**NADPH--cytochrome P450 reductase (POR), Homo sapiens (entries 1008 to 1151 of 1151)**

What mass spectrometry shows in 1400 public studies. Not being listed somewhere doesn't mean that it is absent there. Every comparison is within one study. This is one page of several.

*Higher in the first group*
co-culture with neural progenitor cells vs spheroids alone [human MCF-7 breast cancer cells FACS-sorted from 3D spheroids]: 1.9× (n=4)
palbociclib (7 days) vs DMSO, in serum-containing medium [human MDA-MB-231 breast cancer cells]: 1.4× (n=2)
radioresistant vs parental (radiosensitive) [human MDA-MB-231 triple-negative breast cancer cells]: 1.8× (n=3)
doxycycline-induced CDS2 knockout vs DMSO vehicle [human OMM2.5 uveal melanoma cells expressing Cas9 with a doxycycline-inducible CDS2 sgRNA]: 1.5× (n=3)
pancreatic ductal adenocarcinoma vs normal [formalin-fixed paraffin-embedded pancreas tissue from people]: 2× (n=9)
day 59 duct-like organoids vs day 13 pancreatic progenitors [pancreatic cells differentiated in vitro from human embryonic stem cell line HUES8]: 1.7× (n=3)
500 nM brequinar (7 days) vs DMSO [human PaTu-8902 pancreatic cancer cells]: 1.4× (n=3)
5 uM brequinar (7 days) vs DMSO [human PaTu-8902 pancreatic cancer cells]: 2.1× (n=3)
day 3 vs day 0 of neuronal induction, 2D culture [human ReNcell neural stem cells differentiated into neurons]: 1.5× (n=2)
day 8 vs day 0 of neuronal induction, 2D culture [human ReNcell neural stem cells differentiated into neurons]: 1.4× (n=2)
day 18 vs day 0 of neuronal induction, 2D culture [human ReNcell neural stem cells differentiated into neurons]: 1.6× (n=2)
day 18 vs day 0 of neuronal induction, 3D culture [human ReNcell neural stem cells differentiated into neurons]: 1.4× (n=2)
FLCN knockout vs FLCN wild-type [human RPTEC/TERT1 renal proximal tubular epithelial cells]: 3.1× (n=3)
rosiglitazone vs DMSO (8 days) [in vitro differentiated human SGBS adipocytes]: 1.7× (n=3)
10 µM TBBPA vs DMSO (8 days) [in vitro differentiated human SGBS adipocytes]: 2.1× (n=4)
10 µM TBBPS vs DMSO (8 days) [in vitro differentiated human SGBS adipocytes]: 1.5× (n=4)
10 µM TCBPA vs DMSO (8 days) [in vitro differentiated human SGBS adipocytes]: 1.9× (n=4)
differentiated vs undifferentiated, wild type [human SH-SY5Y neuroblastoma cells]: 1.5× (n=3)
retinoic acid in 10% FBS for 6 days vs undifferentiated [human SH-SY5Y neuroblastoma cells]: 2.3× (n=3)
retinoic acid then retinoic acid plus TPA in 10% FBS for 6 days vs undifferentiated [human SH-SY5Y neuroblastoma cells]: 2.1× (n=3)
retinoic acid in 3% FBS for 6 days vs undifferentiated [human SH-SY5Y neuroblastoma cells]: 2.1× (n=3)
differentiation for 10 days vs undifferentiated, wild type [human SH-SY5Y neuroblastoma cells]: 1.8× (n=3)
2 days after wounding vs 1 day after wounding [full-thickness skin biopsies from leg wounds of healthy older adults]: 1.4× (n=14)
7 days after wounding vs 1 day after wounding [full-thickness skin biopsies from leg wounds of healthy older adults]: 1.5× (n=14)
FB23-2 (8 µM, 24 h) vs DMSO [patient-derived SU-DIPGXIII diffuse midline glioma cells]: 2.1× (n=3)
oxaliplatin vs untreated, both with OGT knockdown [human SW620 colorectal cancer cells]: 2× (n=3)
Semliki Forest virus infection vs mock [human THP-1 cells]: 1.5× (n=4)
PMA-differentiated M0 macrophages vs undifferentiated THP-1 monocytes [PMA-differentiated human THP-1 macrophages vs human THP-1 cells]: 4.2× (n=3)
prostratin vs untreated [human U1 promonocytic cells latently infected with HIV-1]: 1.5× (n=3)
DON vs untreated [human U1 promonocytic cells latently infected with HIV-1]: 1.4× (n=3)
DON plus prostratin vs untreated [human U1 promonocytic cells latently infected with HIV-1]: 1.6× (n=3)
DON vs untreated [human U937 promonocytic cells]: 1.4× (n=3)
DON plus prostratin vs untreated [human U937 promonocytic cells]: 1.5× (n=3)
severe obesity vs non-obese controls [visceral abdominal adipose tissue of adults]: 1.6× (n=16)

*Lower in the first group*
dBET6-resistant vs parental [human A1847 ovarian cancer cells]: 1.7× (n=4)
riboflavin-deficient vs 1 µM riboflavin medium, 96 h [human A375 melanoma cells]: 1.5× (n=5)
riboflavin-deficient vs 1 µM riboflavin medium, 144 h [human A375 melanoma cells]: 2× (n=5)
c9+FTLD-TDP vs healthy control [brain tissue from human donors]: 2.4× (n=10)
Torin vs DMSO [cultured human cells (FamC set)]: 1.7× (n=4)
Torin vs DMSO [cultured human cells (FamB set)]: 1.6× (n=4)
3D bioreactor vs 2D plate culture, supermeres [conditioned medium of human DiFi colorectal cancer cells]: quantified only in Supermere 2D (n=3)
embryoid body differentiation vs undifferentiated stem cells [embryoid bodies differentiated from human H9 embryonic stem cells vs human H9 embryonic stem cells]: 1.3× (n=3)
embryoid body differentiation vs undifferentiated stem cells [embryoid bodies differentiated from human HS980 embryonic stem cells vs human HS980 embryonic stem cells]: 1.3× (n=3)
cerebral amyloid angiopathy vs non-demented controls (Braak 0-3) [frontal cortex tissue homogenates from human donors]: 2.4× (n=5)
HNF4A DNA-binding domain deletion vs wild type, at day 16 [immature hepatocytes (day 16 of differentiation) derived from human embryonic stem cells]: 2× (n=4)
IQGAP1 knockout vs parental [human HFE145 gastric epithelial cells]: 3.2× (n=4)
day 4 vs day 0 of neuronal differentiation [H9 human embryonic stem cells differentiating into induced neurons by NGN2 induction]: 1.8× (n=2)
day 6 vs day 0 of neuronal differentiation [H9 human embryonic stem cells differentiating into induced neurons by NGN2 induction]: 1.6× (n=2)
aneurysm tissue without thrombus vs control aorta [infrarenal abdominal aorta tissue from human adults]: 2.1× (n=5)
Crohn's disease vs healthy control [intestinal biopsies (ileum or colon) from newly diagnosed, treatment-naive patients and healthy controls]: 1.7× (n=67)
day 60 vs day 5 of maturation, wild type [human iPSC-derived cardiomyocytes]: 2.2× (n=3)
passage 0 vs day 17 of differentiation [human induced pluripotent stem cells differentiated into keratinocytes in culture]: 1.6× (n=5)
RNF19B activation vs non-targeting control, both after CTL019 CAR-T cells [human JeKo-1 mantle cell lymphoma cells with CRISPR activation]: 1.5× (n=3)
chronic BRAF-inhibitor resistant vs parental, both DMSO-treated [human K029A melanoma cells]: 4.2× (n=3)
chromophobe renal cell carcinoma tumour vs adjacent healthy kidney tissue [adjacent non-tumour kidney tissue from patients with chromophobe renal cell carcinoma]: 2.1× (n=10)
hepatocellular carcinoma tumor vs adjacent non-tumor tissue [liver tissue from patients with hepatocellular carcinoma]: 1.9× (n=124)
hepatocellular carcinoma tumor vs matched adjacent non-tumor tissue [liver tissue of hepatocellular carcinoma patients]: 1.8× (n=8)
lymphocyte-rich hepatocellular carcinoma vs adjacent normal tissue [formalin-fixed paraffin-embedded liver tissue from patients with hepatocellular carcinoma]: 1.9× (n=13)
idiopathic pulmonary fibrosis vs control [lung tissue biopsies from adult patients]: 1.8× (n=11)
CL1-5 cell line vs CL1-0 cell line [membrane proteins from human lung adenocarcinoma cell lines]: 1.6× (n=3)
large cell neuroendocrine carcinoma vs adenocarcinoma [early-stage non-small cell lung cancer tumours]: 1.3× (n=10)
miR-200c knockout vs wild type, both treated with 5 µM doxorubicin for 6 h [human MCF7 breast cancer cells]: 1.5× (n=3)
palbociclib (7 days) vs DMSO [serum-free culture medium of human MDA-MB-231 breast cancer cells]: 1.3× (n=3)
Melbourne Medium vs conventional DMEM, both in 2D culture [human MDA-MB-231 breast cancer cells]: 1.5× (n=4)
CAF-induced MDSC vs immature dendritic cells [monocyte-derived myeloid cells from healthy human blood donors]: 1.7× (n=3)
neural progenitor cells vs pluripotent stem cells [neural progenitor cells differentiated from human induced pluripotent stem cells vs human induced pluripotent stem cells]: 1.8× (n=6)
periprosthetic joint infection vs non-infectious arthroplasty failure [sonicate fluid from arthroplasty components removed at revision surgery from people]: 1.7× (n=24)

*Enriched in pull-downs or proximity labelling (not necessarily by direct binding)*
UV-crosslinked biotinylated lipid pull-down (light channel) vs non-irradiated control [lipid pull-downs from human A549 cells fed with photoactivatable clickable sphingosine]: 2.4× (n=3)
UV-crosslinked biotinylated lipid pull-down (heavy channel) vs non-irradiated control [lipid pull-downs from human A549 cells fed with photoactivatable clickable sphingosine]: 2.7× (n=3)
HA-SARS-CoV-2 NSP6 pull-down vs control pull-down [anti-HA pull-downs from human A549 cells expressing HA-tagged viral proteins]: quantified only in SARS2 NSP6 (n=4)
calnexin-HA pull-down vs untagged-cell pull-down, mock-infected [anti-HA pull-downs of ER-enriched post-mitochondrial fractions from human A549 cells]: 19× (n=6)
VU439 probe vs vehicle (DMSO) [streptavidin-enriched cross-linked proteins from doxycycline-inducible human CFBE41o- bronchial epithelial cells expressing F508del CFTR]: 6.3× (n=4)
APEX-KCNK3 pull-down vs YFP or empty-vector control [streptavidin pull-downs of biotinylated proteins from human cells expressing APEX constructs]: quantified only in APEX-KCNK3 (n=3)
x-alk-IAA probe with UV vs DMSO vehicle [neutravidin pull-downs of clicked probe-labeled proteins from human epithelial cancer cells]: 12× (n=4)
x-alk-IAA probe with UV vs without UV [neutravidin pull-downs of clicked probe-labeled proteins from human epithelial cancer cells]: 8.5× (n=4)
x-alk-TA probe with UV vs without UV [neutravidin pull-downs of clicked probe-labeled proteins from human epithelial cancer cells]: 3.6× (n=4)
V5-MOSPD2 pull-down vs untagged control pull-down [anti-V5 nanobody pull-downs from Toxoplasma gondii ME49-infected human foreskin fibroblasts]: quantified only in V5-MOSPD2 bait (n=2)
anti-Protrudin immunoprecipitation vs no-antibody control [immunoprecipitates from DSP-crosslinked human HCT116 cells]: quantified only in Protrudin IP (n=3)
GFP-FIP200 pull-down vs GFP alone, EBSS starvation for 2 h [GFP-Trap pull-downs from doxycycline-induced human Flp-In T-REx 293 cells]: 3.4× (n=3)
SLC12A6 pull-down vs GFP-SH control pull-down [Strep-Tactin pull-downs from human HEK293 cells with doxycycline-induced tagged protein expression]: 5.8× (n=2)
SLC6A8 wild-type pull-down vs GFP alone [Strep-Tactin pull-downs from human HEK293 Jump-In cells expressing Strep-HA tagged bait]: 27× (n=2)
Strep-tagged ubiquitin pull-down vs empty beads [Strep-Tactin pull-downs from human HEK293T whole cell extract]: quantified only in Ub wild type (n=3)
lysosomal APEX2 (LAMP1) vs cytosolic APEX2 (NES) [streptavidin pull-downs of APEX2-biotinylated proteins from human HEK293T cells]: 3× (n=3)
wild-type ZFP36L1-APEX2 pull-down vs GFP-APEX2 control [streptavidin pull-downs of APEX2-labelled proteins from human HEK293T cells expressing APEX2 fusion constructs]: 2.2× (n=3)
FLAG-USP19 pull-down vs FLAG-MXRA8 pull-down [anti-FLAG pull-downs from human HEK293T cells]: 2.8× (n=4)
PLD3-FLAG pull-down vs untagged PLD3 control [anti-FLAG pull-downs from human HEK293T cells co-expressing PLD3 and FICD]: 8.4× (n=3)
SunTag-tagged PFN1 C71G vs untagged PFN1 C71G [streptavidin pull-downs from methanol-fixed human HEK293T cells expressing profilin 1 variants, labelled in trans with antibody-APEX2]: quantified only in C71G SunTag (n=3)
ER-tag anti-HA IP vs control-tag IP [human HEK293T cells expressing EMC3-mScarlet epitope-tag constructs]: 38× (n=3)
TurboID-TMEM120A vs TurboID-NES [streptavidin pull-downs from ER membrane fractions of human HEK293T cells treated with oleic acid]: 6.4× (n=3)
IRE1α-TurboID vs V5-TurboID control, both with tunicamycin [streptavidin pull-downs of biotinylated proteins from human HMC-1.2 mast cell leukemia cells expressing IRE1α-TurboID vs streptavidin pull-downs of biotinylated proteins from human HMC-1.2 mast cell leukemia cells expressing V5-TurboID]: quantified only in IRE1a TM (n=3)
His-VHHp62 pull-down vs beads without VHHp62 [anti-His magnetic bead pull-downs from lysates of human Huh7 cells]: 2.2× (n=3)
GFP-TSPN6 pull-down vs GFP alone [anti-GFP pull-downs from human MCF-7 cells overexpressing GFP-tagged proteins vs anti-GFP pull-downs from human MCF-7 cells overexpressing GFP]: 9.9× (n=4)
probe 1 vs Navtemadlin alone without probe [streptavidin-enriched proteins from human SJSA-1 cells photo-crosslinked with clickable probes]: quantified only in Probe 1 (n=4)
probe 2 vs Navtemadlin alone without probe [streptavidin-enriched proteins from human SJSA-1 cells photo-crosslinked with clickable probes]: quantified only in Probe 2 (n=4)
OB-b3 probe vs parent compound OB-b alone [streptavidin-type (NeutrAvidin) enrichment of probe-labelled proteins from human SJSA-1 cells]: quantified only in probe (n=4)
probe PP-2 vs parent compound without probe [biotin-neutravidin enrichments of photo-crosslinked, clicked proteins from human SJSA-1 osteosarcoma cells]: quantified only in probe (n=4)
Env BioID vs negative control [BioID proximity-labelled proteins from human T-REx HEK293 cells]: 8.5× (n=4)
NS2A BioID vs negative control [BioID proximity-labelled proteins from human T-REx HEK293 cells]: 180× (n=3)
NS2B BioID vs negative control [BioID proximity-labelled proteins from human T-REx HEK293 cells]: 16× (n=4)
NS4A BioID vs negative control [BioID proximity-labelled proteins from human T-REx HEK293 cells]: 110× (n=4)
NS4B BioID vs negative control [BioID proximity-labelled proteins from human T-REx HEK293 cells]: 32× (n=4)
YFP-PML pull-down vs wild-type control pull-down, both untreated [anti-GFP nanobody pull-downs from nuclear extracts of human U2OS cells]: 2.3× (n=4)
YFP-PML pull-down vs wild-type control pull-down, both treated with 1 uM arsenic for 2 h [anti-GFP nanobody pull-downs from nuclear extracts of human U2OS cells]: 3× (n=4)

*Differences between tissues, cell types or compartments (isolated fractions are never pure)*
primary adipocytes vs stromal vascular fraction [Homo sapiens]: 3.1× higher (n=7)
density fraction 4 (endo-lysosomal-enriched EVs) vs fraction 1 (plasma membrane-enriched EVs) [extracellular vesicles isolated by density gradient from postmortem brain tissue of individuals with Alzheimer's disease]: 3.9× higher (n=8)
immune-enriched vs tumor-enriched cellular neighborhood [archival FFPE triple-negative breast cancer tissue, laser-microdissected cellular neighborhoods]: 2.2× lower (n=4)
membrane/organelle fraction vs cytosol, resting cells [Homo sapiens CD4+ T cells]: 4× higher (n=3)
isolated cerebral vessels vs bulk cortical tissue [cortical brain tissue of healthy adult humans]: 3.4× higher (n=4)
DCX-YFP high vs DCX-YFP negative cells, time point 1 [FACS-sorted cells from human cerebral organoids carrying a DCX-YFP reporter]: 3.5× lower (n=3)
nucleus vs cytoplasm in mock-infected cells [Homo sapiens cultured cells]: 17× lower (n=4)
fibroblastic focus vs adjacent alveoli [Homo sapiens]: 3.4× lower (n=6)
fibroblastic foci vs IPF alveoli [laser-capture microdissected formalin-fixed lung tissue from humans]: 2.6× lower (n=12)
foreskin fibroblasts vs HS980 embryonic stem cells [Homo sapiens]: 1.3× lower (n=3)
nuclear vs cytoplasmic fraction, mock-infected [Homo sapiens foreskin fibroblasts]: 3.8× lower (n=3)
tumor cell regions vs cancer-associated fibroblast regions [Homo sapiens]: 2.3× higher (n=3)
plasma membrane vs crude membrane in HBMEC/ciB cells [Homo sapiens HBMEC/ciB cells]: 1.7× lower (n=3)
HCT116 vs HCT15 cells, both with BSA vehicle [Homo sapiens]: 1.9× lower (n=6)
nuclear fraction vs cytoplasmic fraction [Homo sapiens HEK293F cells]: 2.6× lower (n=4)
microsomes vs cell lysate [human HEK293T cells expressing cleavable epitope-tagged REEP5]: 1.5× higher (n=3)
microsomes vs cell lysate [human HEK293T cells expressing cleavable epitope-tagged SEC61b]: 2.1× higher (n=3)
hepatic stellate cells vs hepatocytes [Homo sapiens]: 28× lower (n=3)
HepG2 cells vs PH5CH hepatocytes [Homo sapiens]: 3.1× higher (n=3)
Huh-7 Lunet hepatoma cells vs HEK293 cells [Homo sapiens]: 3.1× higher (n=4)
HUVECs vs iPSCs [Homo sapiens]: 2× lower (n=3)
hiPS cells vs HEK293 cells, both carrying inducible KRAB-dCas9 [Homo sapiens]: 2.6× higher (n=3)
KURAMOCHI vs CAOV3 cells [Homo sapiens]: 1.9× lower (n=6)
CD44-negative GLAST-negative oligodendrocyte-like cells vs CD44-positive GLAST-positive astrocyte-like cells [sorted cells of the IDH1-mutant astrocytoma-derived line LGG275 after growth factor withdrawal]: 1.8× lower (n=3)
liver sinusoidal endothelial cells vs hepatocytes [Homo sapiens]: 45× lower (n=3)
low-density vs normal-density neutrophils, both from G-CSF-treated donors [Homo sapiens]: 3.3× lower (n=6)
MCF-7 vs HEK293 cells [Homo sapiens]: 3.4× higher (n=3)
MoVes vs small EVs [extracellular vesicles from human MDA-MB-231 breast cancer cells]: 1.8× higher (n=3)
stroma vs tumor epithelium [Homo sapiens]: 2× lower (n=15)
RKO cells vs iPSCs [Homo sapiens]: 1.5× lower (n=3)
RS4;11 B-ALL cells vs EBV B lymphoblastoid cells [Homo sapiens cell surface]: 2.4× lower (n=3)
SCC-25 cells vs HSC-6 cells [Homo sapiens]: 4.6× higher (n=3)
small membrane-bound remnants vs cell lysate [human SW480 colorectal cancer cells]: 1.6× higher (n=3)
extracellular vesicles vs whole cell lysate [Homo sapiens trophectoderm stem cells]: 2.1× lower (n=6)
whole adipose tissue vs stromal vascular fraction [Homo sapiens]: 2.2× higher (n=7)

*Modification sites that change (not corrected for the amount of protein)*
S62 phosphorylation (P16435): 10% serum (10 min) vs untreated [human DLD-1 cells]: 1.6× higher (n=4)
S62 phosphorylation (P16435): Salmonella infection (30 min) vs uninfected [human HCT116 cells]: 1.5× higher (n=3)
S63 phosphorylation (P16435): 10% serum (10 min) vs untreated [human DLD-1 cells]: 1.5× higher (n=4)
S63 phosphorylation (P16435): DYRK1B-SFB overexpression (doxycycline, 36 h) vs DYRK1B control line [human RPE1 epithelial cells]: 2.2× higher (n=2)
S63 phosphorylation (P16435): DYRK1A(WT)-SFB overexpression vs parental [human RPE-1 retinal pigment epithelial cells]: 1.8× lower (n=4)
S63 phosphorylation (P16435): kinase-dead DYRK1A(K188R)-SFB vs wild-type DYRK1A-SFB overexpression [human RPE-1 retinal pigment epithelial cells]: 1.5× higher (n=4)